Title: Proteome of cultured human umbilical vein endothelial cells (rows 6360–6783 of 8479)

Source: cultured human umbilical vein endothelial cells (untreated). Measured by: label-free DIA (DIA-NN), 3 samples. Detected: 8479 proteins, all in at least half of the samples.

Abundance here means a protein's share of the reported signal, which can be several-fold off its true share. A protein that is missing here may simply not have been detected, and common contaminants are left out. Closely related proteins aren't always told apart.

QNG1: 5.6 ppm; ANLN: 5.6 ppm; SH3PXD2A: 5.6 ppm; DIAPH3: 5.6 ppm, seen in 2 of 3; BNIP3L: 5.6 ppm; KANK1: 5.6 ppm; NLRP1: 5.6 ppm; RAB30: 5.6 ppm.
TPST1: 5.6 ppm; CSGALNACT1: 5.6 ppm; SPIRE1: 5.6 ppm; CENPA: 5.6 ppm; ECSIT: 5.6 ppm; ZBTB21: 5.6 ppm; CFAP298: 5.6 ppm; SP1: 5.6 ppm.
SECISBP2L: 5.6 ppm; CRTC3: 5.6 ppm; METTL5: 5.6 ppm; TOMM40L: 5.6 ppm; CCDC12: 5.6 ppm; MED13: 5.6 ppm; DHRS13: 5.6 ppm; WASHC2C: 5.6 ppm.
FDX2: 5.6 ppm; STRIP2: 5.6 ppm; RASAL2: 5.6 ppm; BAZ2A: 5.6 ppm; SLC25A46: 5.5 ppm; DGCR8: 5.5 ppm; RBIS: 5.5 ppm; ST3GAL2: 5.5 ppm.
TFPT: 5.5 ppm; ZNG1F/ZNG1A: 5.5 ppm; PRIM2: 5.5 ppm; TRIT1: 5.5 ppm; DCAF6: 5.5 ppm; SDC3: 5.5 ppm; DAXX: 5.5 ppm; MTHFS: 5.5 ppm.
PRKAR1B: 5.5 ppm; USF2: 5.5 ppm; NHSL3: 5.5 ppm; EML2: 5.5 ppm; NSD2: 5.5 ppm; CNST: 5.5 ppm; VRK3: 5.5 ppm; LENG1: 5.5 ppm.
CA13: 5.5 ppm; TK1: 5.5 ppm; PRAG1: 5.5 ppm; SMG6: 5.5 ppm; ARHGAP32: 5.5 ppm; EVL: 5.5 ppm; NUDT15: 5.5 ppm; MED19: 5.5 ppm.
UBN1: 5.5 ppm; ENO3: 5.5 ppm; SH2B3: 5.5 ppm; COQ8B: 5.5 ppm; VPS72: 5.5 ppm; TBC1D7: 5.5 ppm; FRMD6: 5.5 ppm; CHST15: 5.5 ppm.
HIRIP3: 5.5 ppm; ACBD5: 5.5 ppm; TNRC6C: 5.5 ppm; ARMCX6: 5.5 ppm; MRPS18C: 5.4 ppm, seen in 2 of 3; JAG1: 5.4 ppm; MAPKBP1: 5.4 ppm; WDR19: 5.4 ppm.
NOTCH3: 5.4 ppm; ESM1: 5.4 ppm; NR3C1: 5.4 ppm; TNFRSF1B: 5.4 ppm; FOXC2: 5.4 ppm; TSR3: 5.4 ppm; PNPLA8: 5.4 ppm; TIMM10B: 5.4 ppm.
GPR180: 5.4 ppm; PPP1R3D: 5.4 ppm; SNX13: 5.4 ppm; ADGRF5: 5.4 ppm; ATG12: 5.4 ppm; HEATR5A: 5.4 ppm; HMCES: 5.4 ppm; CA5B: 5.4 ppm.
PJA1: 5.4 ppm; PRND: 5.4 ppm; AP5B1: 5.4 ppm; STX17: 5.4 ppm; EMC9: 5.4 ppm; HMG20B: 5.4 ppm; MAP3K5: 5.4 ppm; KDM5A: 5.4 ppm.
ZCCHC9: 5.4 ppm; YBEY: 5.4 ppm; FEZ2: 5.4 ppm; NUBPL: 5.4 ppm; SMC5: 5.3 ppm; ARSD: 5.3 ppm; GINS2: 5.3 ppm; ZFYVE26: 5.3 ppm.
ISCA1: 5.3 ppm; ALKBH3: 5.3 ppm; TBC1D1: 5.3 ppm; SNX15: 5.3 ppm; CCL14: 5.3 ppm; TBC1D8: 5.3 ppm; GABARAPL1: 5.3 ppm; ZDHHC24: 5.3 ppm.
METTL2B/METTL2A: 5.3 ppm; TMEM41A: 5.3 ppm; TGIF1: 5.3 ppm; APOBEC3B: 5.3 ppm; HOXA5: 5.3 ppm; BUD23: 5.3 ppm; B9D1: 5.3 ppm; MAF1: 5.3 ppm.
ACOX2: 5.3 ppm; CCND1: 5.3 ppm; DCBLD2: 5.3 ppm; TMUB2: 5.3 ppm; FAM76B: 5.3 ppm; SNX30: 5.3 ppm; STARD7: 5.3 ppm; SERPING1: 5.3 ppm.
YRDC: 5.3 ppm; WDR89: 5.3 ppm; SORT1: 5.3 ppm; NEIL1: 5.3 ppm; PPP2R5B: 5.2 ppm; TANGO6: 5.2 ppm; ARHGAP21: 5.2 ppm; ADAMTSL1: 5.2 ppm.
RHBDD1: 5.2 ppm; GALNT10: 5.2 ppm; SUCO: 5.2 ppm; NRGN: 5.2 ppm; CES2: 5.2 ppm; CCDC85C: 5.2 ppm; ABHD4: 5.2 ppm; SLMAP: 5.2 ppm.
TRIM44: 5.2 ppm; ZC3H12C: 5.2 ppm; TRPM4: 5.2 ppm; PHKA1: 5.2 ppm; STARD10: 5.2 ppm; PDZD8: 5.2 ppm; C18orf21: 5.2 ppm; THBS3: 5.2 ppm.
CCDC106: 5.2 ppm; MIS12: 5.2 ppm; EMSY: 5.2 ppm; RAD1: 5.2 ppm; HERC2: 5.2 ppm; TSPAN4: 5.2 ppm; KMT2A: 5.2 ppm; HAUS1: 5.2 ppm.
SLC26A2: 5.2 ppm; MTX3: 5.2 ppm; PPP1R3E: 5.2 ppm; TENT4B: 5.2 ppm; SLC38A9: 5.2 ppm; PEX1: 5.2 ppm; PLK1: 5.2 ppm; CDK10: 5.2 ppm.
B9D2: 5.2 ppm; FADS3: 5.2 ppm; PCDH7: 5.2 ppm; NR2C2AP: 5.2 ppm; DMTN: 5.2 ppm; SEMA4D: 5.1 ppm; CYB5R2: 5.1 ppm; DMAC2: 5.1 ppm.
UBE2S: 5.1 ppm; MTRES1: 5.1 ppm; PPM1H: 5.1 ppm; GDF6: 5.1 ppm; WDR47: 5.1 ppm; KNOP1: 5.1 ppm; AGPAT4: 5.1 ppm; CEP250: 5.1 ppm.
NAB2: 5.1 ppm; FZD4: 5.1 ppm; FBXO45: 5.1 ppm; NDN: 5.1 ppm; SARM1: 5.1 ppm; XYLT2: 5.1 ppm; EBAG9: 5.1 ppm; PSEN1: 5.1 ppm.
DXO: 5.1 ppm; COL6A3: 5.1 ppm; HDHD3: 5.1 ppm; ARL5A: 5.1 ppm; PINX1: 5.1 ppm; SUMO3: 5.1 ppm; STK17A: 5.1 ppm; CERS6: 5.1 ppm.
MED9: 5.1 ppm; RB1CC1: 5.1 ppm; C7orf25: 5.1 ppm; TACSTD2: 5.1 ppm; MARS2: 5.1 ppm; GAS2L1: 5.1 ppm; GPSM3: 5.1 ppm; RNASEH2B: 5.1 ppm.
PCDHGC3: 5.1 ppm; GSTA5: 5.1 ppm; TUBB1: 5.1 ppm; ZNF24: 5.1 ppm; PBLD: 5.1 ppm; NUDT18: 5.1 ppm; UBE3B: 5.1 ppm; TARBP1: 5.1 ppm.
KDM4A: 5.1 ppm; GTF2H5: 5 ppm; ZER1: 5 ppm; FBXO28: 5 ppm; MEF2C: 5 ppm; FHIP1B: 5 ppm; APOBEC3F: 5 ppm; TASP1: 5 ppm.
FOXC1: 5 ppm; RNASE1: 5 ppm; CMC4: 5 ppm; ARHGAP23: 5 ppm; MRM1: 5 ppm; MRTFA: 5 ppm; GPN3: 5 ppm; TNFSF10: 5 ppm.
KLHL42: 5 ppm; SLC9A6: 5 ppm; AFTPH: 5 ppm; RXRA/RXRB: 5 ppm; RANGRF: 5 ppm; AFF1: 5 ppm; CLEC2B: 5 ppm; SNX14: 5 ppm.
BLOC1S6: 5 ppm; HPDL: 5 ppm; NDUFAF1: 4.9 ppm; MX1: 4.9 ppm, seen in 2 of 3; HUS1: 4.9 ppm; OBI1: 4.9 ppm; KCTD21: 4.9 ppm; PARS2: 4.9 ppm.
MLYCD: 4.9 ppm; TNK2: 4.9 ppm; SLC18B1: 4.9 ppm; BDH1: 4.9 ppm; C3orf38: 4.9 ppm; CHAF1B: 4.9 ppm; POLE3: 4.9 ppm; GNA12: 4.9 ppm.
POLD4: 4.9 ppm; MCTP1: 4.9 ppm, seen in 2 of 3; MEST: 4.9 ppm; COL13A1: 4.9 ppm; MOCS2: 4.9 ppm; MAD2L1BP: 4.9 ppm; RC3H1: 4.9 ppm; REPIN1: 4.9 ppm.
EPHB1: 4.9 ppm; IQSEC2/IQSEC1: 4.9 ppm; NSMCE1: 4.9 ppm; WDR73: 4.9 ppm; PHF8: 4.9 ppm; GAN: 4.9 ppm; CEP192: 4.9 ppm; KPTN: 4.9 ppm.
NCKAP5L: 4.9 ppm; MIB2: 4.8 ppm; PHF1: 4.8 ppm; HACD2: 4.8 ppm; MAP1A: 4.8 ppm; AMOTL1: 4.8 ppm; COMTD1: 4.8 ppm; CERK: 4.8 ppm.
ZNF787: 4.8 ppm; METTL2A: 4.8 ppm; PJA2: 4.8 ppm; KAT8: 4.8 ppm; MFSD8: 4.8 ppm; KIF2C: 4.8 ppm; ABL2: 4.8 ppm; SNX21: 4.8 ppm.
RFX5: 4.8 ppm; GPS2: 4.8 ppm; SOX4: 4.8 ppm; GTF2A2: 4.8 ppm; HOOK2: 4.8 ppm; KIF14: 4.8 ppm; RGL1: 4.8 ppm; DAGLB: 4.8 ppm.
IL17RC: 4.8 ppm; FOXJ3: 4.8 ppm; TMEM219: 4.8 ppm; ATP13A3: 4.7 ppm; TRIM13: 4.7 ppm; FBXL12: 4.7 ppm; NDEL1: 4.7 ppm; RHBDF1: 4.7 ppm.
RNPC3: 4.7 ppm; PATZ1: 4.7 ppm; AIRIM: 4.7 ppm; CDCP1: 4.7 ppm, seen in 2 of 3; SPHK2: 4.7 ppm; CSNK1G3: 4.7 ppm; TENM2: 4.7 ppm; FRA10AC1: 4.7 ppm.
ARG2: 4.7 ppm; BBS2: 4.7 ppm; DMWD: 4.7 ppm; SMIM8: 4.7 ppm; ZC3H10: 4.7 ppm; TMEM9B: 4.7 ppm; LMBRD1: 4.7 ppm; ZNF362: 4.7 ppm.
DGKQ: 4.7 ppm; ACTR5: 4.7 ppm; CCDC174: 4.7 ppm; UQCC4: 4.7 ppm; SLC19A1: 4.7 ppm; EAF1: 4.7 ppm; CADM1: 4.7 ppm; PPTC7: 4.7 ppm.
FBXL6: 4.7 ppm; TEX2: 4.7 ppm; CHIC2: 4.7 ppm; IFIT3: 4.7 ppm; PROSER2: 4.7 ppm; WDR20: 4.7 ppm; TMEM59: 4.7 ppm; SH3RF1: 4.7 ppm.
MAPKAPK3: 4.7 ppm; ARRB2: 4.7 ppm; BRD7: 4.7 ppm; SLC35A1: 4.6 ppm; ANAPC10: 4.6 ppm; ZNF768: 4.6 ppm; SESN3: 4.6 ppm; SRD5A3: 4.6 ppm.
TMEM39B: 4.6 ppm; ITGA1: 4.6 ppm; SPATA33: 4.6 ppm; TENM3: 4.6 ppm; RIOX2: 4.6 ppm; UXS1: 4.6 ppm; POMT1: 4.6 ppm; NPR1: 4.6 ppm.
C1orf122: 4.6 ppm; SMPDL3B: 4.6 ppm; VPS9D1: 4.6 ppm; ATG2A: 4.6 ppm; CALHM2: 4.6 ppm; UBE2C: 4.6 ppm; NOTCH2: 4.6 ppm; TMEM126B: 4.6 ppm.
CCNL1: 4.6 ppm; PCMTD2: 4.6 ppm; GPATCH11: 4.6 ppm; RNASEL: 4.6 ppm; CYB5R4: 4.6 ppm; NSUN5: 4.6 ppm; SURF2: 4.5 ppm; PDK2: 4.5 ppm.
EZH2: 4.5 ppm; ZDHHC14: 4.5 ppm; NATD1: 4.5 ppm; SORBS1: 4.5 ppm; ABHD5: 4.5 ppm; MTERF4: 4.5 ppm; STARD5: 4.5 ppm, seen in 2 of 3; CLSTN3: 4.5 ppm.
AMBRA1: 4.5 ppm; ETS1: 4.5 ppm; ZNF701: 4.5 ppm; ABHD6: 4.5 ppm; SZT2: 4.5 ppm; AXL: 4.5 ppm; PUS3: 4.5 ppm; BOLA3: 4.5 ppm.
AP4E1: 4.5 ppm; SLC30A3: 4.5 ppm; RPAP2: 4.5 ppm; KRT19: 4.5 ppm; ZYG11B: 4.5 ppm; RRN3: 4.5 ppm; UBR3: 4.5 ppm; MBIP: 4.5 ppm.
MED21: 4.5 ppm; TMTC4: 4.5 ppm; KBTBD4: 4.5 ppm; LIN54: 4.5 ppm; SENP6: 4.5 ppm; MADD: 4.5 ppm; GTF3C6: 4.5 ppm; LMF1: 4.5 ppm.
TAF12: 4.5 ppm; MED13L: 4.5 ppm; ATF2: 4.5 ppm; DNAJC14: 4.5 ppm; ZNF451: 4.5 ppm; KLHDC3: 4.4 ppm; MIEF1: 4.4 ppm; SENP2: 4.4 ppm.
ZNHIT3: 4.4 ppm; EVA1A: 4.4 ppm, seen in 2 of 3; YOD1: 4.4 ppm; ZDHHC6: 4.4 ppm; KCTD9: 4.4 ppm; THG1L: 4.4 ppm; SLC66A2: 4.4 ppm; DYNC2H1: 4.4 ppm.
USP18: 4.4 ppm; MZT2A: 4.4 ppm; UNK: 4.4 ppm; NPHP3: 4.4 ppm; ATXN1L: 4.4 ppm; TMCO4: 4.4 ppm; TADA1: 4.4 ppm; PLEKHA3: 4.4 ppm.